Human herpesvirus 1 UL2 (Uracil-DNA glycosylase) [P10186]

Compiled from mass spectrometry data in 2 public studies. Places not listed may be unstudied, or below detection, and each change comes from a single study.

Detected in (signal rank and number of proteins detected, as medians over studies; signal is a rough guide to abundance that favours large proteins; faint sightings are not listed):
  monocyte-derived mature dendritic cells (Homo sapiens with Human alphaherpesvirus 1) [rank 650 of 3900 (1 study)]
  mature monocyte-derived dendritic cells (Homo sapiens with human herpesvirus 1) [rank 650 of 3800 (1 study)]
  monocyte-derived mature dendritic cells (Homo sapiens with Human alphaherpesvirus 2) [rank 840 of 3900 (1 study)]
  mature monocyte-derived dendritic cells (Homo sapiens with human herpesvirus 2) [rank 930 of 3800 (1 study)]
  iPSC-derived neurons (Homo sapiens with Human alphaherpesvirus 1) [rank 4300 of 8400 (1 study)]

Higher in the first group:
  human iPSC-derived (KOLF2.1J) neurons differentiated for 21 days | HSV-1 (MOI 0.1, 5 days) vs mock infection | 17× (n=3)
  human iPSC-derived (KOLF2.1J) neurons differentiated for 21 days | HSV-1 (MOI 1, 5 days) vs mock infection | 23× (n=3)
  human iPSC-derived (KOLF2.1J) neurons differentiated for 21 days | HSV-1 (MOI 5, 5 days) vs mock infection | 19× (n=3)